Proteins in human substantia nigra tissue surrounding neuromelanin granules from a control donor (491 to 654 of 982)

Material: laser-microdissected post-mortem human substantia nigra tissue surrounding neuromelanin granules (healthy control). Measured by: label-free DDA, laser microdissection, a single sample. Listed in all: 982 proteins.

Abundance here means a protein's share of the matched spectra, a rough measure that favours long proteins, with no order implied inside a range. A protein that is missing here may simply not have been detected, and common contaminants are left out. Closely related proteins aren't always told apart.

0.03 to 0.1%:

| gene name | protein name |
| --- | --- |
| AAK1 | AP2-associated protein kinase 1 |
| ACAT2 | Acetyl-CoA acetyltransferase, cytosolic |
| ACTN1 | Alpha-actinin-1 |
| AIFM1 | Apoptosis-inducing factor 1, mitochondrial |
| AK4 | Adenylate kinase 4, mitochondrial |
| ALDH7A1 | Alpha-aminoadipic semialdehyde dehydrogenase |
| AP1B1 | AP-1 complex subunit beta-1 |
| AP2M1 | AP-2 complex subunit mu |
| APOA1 | Apolipoprotein A-I |
| APOD | Apolipoprotein D |
| ARL8A | ADP-ribosylation factor-like protein 8A |
| ARPC2 | Actin-related protein 2/3 complex subunit 2 |
| ASRGL1 | Isoaspartyl peptidase/L-asparaginase |
| ATL1 | Atlastin-1 |
| ATP2B1 | Plasma membrane calcium-transporting ATPase 1 |
| ATP2B3 | Plasma membrane calcium-transporting ATPase 3 |
| ATP5ME | ATP synthase F(0) complex subunit e, mitochondrial |
| ATP5MG | ATP synthase F(0) complex subunit g, mitochondrial |
| ATP5PF | ATP synthase peripheral stalk subunit F6, mitochondrial |
| BCL2L13 | Bcl-2-like protein 13 |
| BDH1 | D-beta-hydroxybutyrate dehydrogenase, mitochondrial |
| BLVRB | Flavin reductase (NADPH) |
| CACNA2D1 | Voltage-dependent calcium channel subunit alpha-2/delta-1 |
| CALB1 | Calbindin |
| CAMK1D | Calcium/calmodulin-dependent protein kinase type 1D |
| CAMK4 | Calcium/calmodulin-dependent protein kinase type IV |
| CAPNS1 | Calpain small subunit 1 |
| CAPZA1 | F-actin-capping protein subunit alpha-1 |
| CCT7 | T-complex protein 1 subunit eta |
| CD47 | Leukocyte surface antigen CD47 |
| CHCHD3 | MICOS complex subunit MIC19 |
| CLASP2 | CLIP-associating protein 2 |
| CLTB | Clathrin light chain B |
| CNTNAP2 | Contactin-associated protein-like 2 |
| COPS2 | COP9 signalosome complex subunit 2 |
| CORO1A | Coronin-1A |
| COTL1 | Coactosin-like protein |
| CRAT | Carnitine O-acetyltransferase |
| CTNNA2 | Catenin alpha-2 |
| CTSB | Cathepsin B |
| CTTN | Src substrate cortactin |
| DARS1 | Aspartate--tRNA ligase, cytoplasmic |
| DBI | Acyl-CoA-binding protein |
| DBN1 | Drebrin |
| DCTN4 | Dynactin subunit 4 |
| DDX1 | ATP-dependent RNA helicase DDX1 |
| DECR1 | 2,4-dienoyl-CoA reductase [(3E)-enoyl-CoA-producing], mitochondrial |
| DMXL2 | DmX-like protein 2 |
| ECH1 | Delta(3,5)-Delta(2,4)-dienoyl-CoA isomerase, mitochondrial |
| EEF1B2 | Elongation factor 1-beta |
| ENDOD1 | Endonuclease domain-containing 1 protein |
| ENOPH1 | Enolase-phosphatase E1 |
| ENPP6 | Glycerophosphocholine cholinephosphodiesterase ENPP6 |
| FABP3 | Fatty acid-binding protein, heart |
| FARSA | Phenylalanine--tRNA ligase alpha subunit |
| FGB | Fibrinogen beta chain |
| FGG | Fibrinogen gamma chain |
| FH | Fumarate hydratase, mitochondrial |
| FHL1 | Four and a half LIM domains protein 1 |
| GABARAPL2 | Gamma-aminobutyric acid receptor-associated protein-like 2 |
| GAD1 | Glutamate decarboxylase 1 |
| GATD3 | Glutamine amidotransferase-like class 1 domain-containing protein 3, mitochondrial |
| GDAP1 | Ganglioside-induced differentiation-associated protein 1 |
| GLO1 | Lactoylglutathione lyase |
| GNA13 | Guanine nucleotide-binding protein subunit alpha-13 |
| GNAZ | Guanine nucleotide-binding protein G(z) subunit alpha |
| GNB5 | Guanine nucleotide-binding protein subunit beta-5 |
| GPS1 | COP9 signalosome complex subunit 1 |
| GRHPR | Glyoxylate reductase/hydroxypyruvate reductase |
| GSS | Glutathione synthetase |
| GSTM1 | Glutathione S-transferase Mu 1 |
| HBD | Hemoglobin subunit delta |
| HEPACAM | Hepatic and glial cell adhesion molecule |
| HINT1 | Adenosine 5'-monophosphoramidase HINT1 |
| HNRNPH1 | Heterogeneous nuclear ribonucleoprotein H |
| HNRNPK | Heterogeneous nuclear ribonucleoprotein K |
| HRAS | GTPase HRas |
| HSD17B10 | 3-hydroxyacyl-CoA dehydrogenase type-2 |
| IDH3G | Isocitrate dehydrogenase [NAD] subunit gamma, mitochondrial |
| IGHA1 | Immunoglobulin heavy constant alpha 1 |
| KCTD12 | BTB/POZ domain-containing protein KCTD12 |
| KIF21A | Kinesin-like protein KIF21A |
| KIF2A | Kinesin-like protein KIF2A |
| LAMP5 | Lysosome-associated membrane glycoprotein 5 |
| LAP3 | Cytosol aminopeptidase |
| LRRC47 | Leucine-rich repeat-containing protein 47 |
| MAP4 | Microtubule-associated protein 4 |
| MAPK3 | Mitogen-activated protein kinase 3 |
| MAPRE2 | Microtubule-associated protein RP/EB family member 2 |
| ME1 | NADP-dependent malic enzyme |
| MT-CO2 | Cytochrome c oxidase subunit 2 |
| MTHFD1 | C-1-tetrahydrofolate synthase, cytoplasmic |
| NAGK | N-acetyl-D-glucosamine kinase |
| NARS1 | Asparagine--tRNA ligase, cytoplasmic |
| NCAM2 | Neural cell adhesion molecule 2 |
| NDRG4 | Protein NDRG4 |
| NDUFA12 | NADH dehydrogenase [ubiquinone] 1 alpha subcomplex subunit 12 |
| NDUFA6 | NADH dehydrogenase [ubiquinone] 1 alpha subcomplex subunit 6 |
| NDUFB9 | NADH dehydrogenase [ubiquinone] 1 beta subcomplex subunit 9 |
| NTM | Neurotrimin |
| OAT | Ornithine aminotransferase, mitochondrial |
| P4HB | Protein disulfide-isomerase |
| PAFAH1B1 | Platelet-activating factor acetylhydrolase IB subunit beta |
| PAK1 | Serine/threonine-protein kinase PAK 1 |
| PAM | Peptidyl-glycine alpha-amidating monooxygenase |
| PBXIP1 | Pre-B-cell leukemia transcription factor-interacting protein 1 |
| PCBP2 | Poly(rC)-binding protein 2 |
| PCYOX1 | Prenylcysteine oxidase 1 |
| PGD | 6-phosphogluconate dehydrogenase, decarboxylating |
| PGRMC1 | Membrane-associated progesterone receptor component 1 |
| PIN1 | Peptidyl-prolyl cis-trans isomerase NIMA-interacting 1 |
| PIP4K2A | Phosphatidylinositol 5-phosphate 4-kinase type-2 alpha |
| PLXNA4 | Plexin-A4 |
| PPA1 | Inorganic pyrophosphatase |
| PPP1CC | Serine/threonine-protein phosphatase PP1-gamma catalytic subunit |
| PPP1R7 | Protein phosphatase 1 regulatory subunit 7 |
| PPP2CA | Serine/threonine-protein phosphatase 2A catalytic subunit alpha isoform |
| PRKACB | cAMP-dependent protein kinase catalytic subunit beta |
| PRKAR2B | cAMP-dependent protein kinase type II-beta regulatory subunit |
| PRPS1 | Ribose-phosphate pyrophosphokinase 1 |
| PSMA1 | Proteasome subunit alpha type-1 |
| PSMA7 | Proteasome subunit alpha type-7 |
| PTPA | Serine/threonine-protein phosphatase 2A activator |
| PTPN5 | Tyrosine-protein phosphatase non-receptor type 5 |
| PURA | Transcriptional activator protein Pur-alpha |
| RAB10 | Ras-related protein Rab-10 |
| RAB18 | Ras-related protein Rab-18 |
| RAB5C | Ras-related protein Rab-5C |
| RAN | GTP-binding nuclear protein Ran |
| RAP2A | Ras-related protein Rap-2a |
| RCN2 | Reticulocalbin-2 |
| RHOA | Transforming protein RhoA |
| RPL12 | Large ribosomal subunit protein uL11 |
| RPN1 | Dolichyl-diphosphooligosaccharide--protein glycosyltransferase subunit 1 |
| S100A13 | Protein S100-A13 |
| SCCPDH | Saccharopine dehydrogenase-like oxidoreductase |
| SEPTIN3 | Neuronal-specific septin-3 |
| SEPTIN4 | Septin-4 |
| SLC12A5 | Solute carrier family 12 member 5 |
| SLC1A4 | Neutral amino acid transporter A |
| SLC4A4 | Electrogenic sodium bicarbonate cotransporter 1 |
| SLC6A1 | Sodium- and chloride-dependent GABA transporter 1 |
| SLC8A2 | Sodium/calcium exchanger 2 |
| SORD | Sorbitol dehydrogenase |
| SRCIN1 | SRC kinase signaling inhibitor 1 |
| SRI | Sorcin |
| STRAP | Serine-threonine kinase receptor-associated protein |
| SUCLG1 | Succinate--CoA ligase [ADP/GDP-forming] subunit alpha, mitochondrial |
| SYN3 | Synapsin-3 |
| TAGLN3 | Transgelin-3 |
| TALDO1 | Transaldolase |
| TF | Serotransferrin |
| TLN2 | Talin-2 |
| TMEM30A | Cell cycle control protein 50A |
| TMOD2 | Tropomodulin-2 |
| TPD52 | Tumor protein D52 |
| TPM1 | Tropomyosin alpha-1 chain |
| TPP1 | Tripeptidyl-peptidase 1 |
| UBE2N | Ubiquitin-conjugating enzyme E2 N |
| UBE2V2 | Ubiquitin-conjugating enzyme E2 variant 2 |
| UGP2 | UTP--glucose-1-phosphate uridylyltransferase |
| WASF1 | Actin-binding protein WASF1 |
| WDR37 | WD repeat-containing protein 37 |
| WFS1 | Wolframin |